# Bos taurus PTGES – Prostaglandin E synthase [Q95L14]

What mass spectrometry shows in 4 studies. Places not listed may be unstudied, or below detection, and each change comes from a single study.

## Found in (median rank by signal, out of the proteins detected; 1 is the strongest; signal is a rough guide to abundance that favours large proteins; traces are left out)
  cumulus cells [#520 of 2100 (1 study)]
  blastocyst [#960 of 2300 (1 study)]
  kidney [#3300 of 5200 (1 study)]

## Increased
  conventional differentiation medium vs undifferentiated myoblasts in myoblast medium — primary bovine myoblast lines derived from skeletal muscle and expanded in culture — 14x (n=2)